groEL, Chaperonin GroEL in Zymomonas mobilis

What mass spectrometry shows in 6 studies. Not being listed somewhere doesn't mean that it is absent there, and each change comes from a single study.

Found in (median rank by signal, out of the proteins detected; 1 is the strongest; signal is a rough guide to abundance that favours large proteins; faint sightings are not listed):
  cultured cells [#6 of 1500 (6 studies, 4 to 6)]

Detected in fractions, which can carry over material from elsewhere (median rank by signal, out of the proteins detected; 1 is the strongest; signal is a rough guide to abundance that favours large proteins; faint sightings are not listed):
  cultured cells, culture medium [#9 of 1200 (1 study)]

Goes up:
  0.15 M isobutanol vs untreated minimal medium, in Zymomonas mobilis ZM4 cultures grown anaerobically: 2.3× (n=4)

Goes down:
  cellobiose-adapted growth vs glucose growth, in extracellular fraction (culture supernatant) of Zymomonas mobilis ZM4 expressing Caulobacter crescentus glycosyl hydrolase GH3: 1.5× (n=3)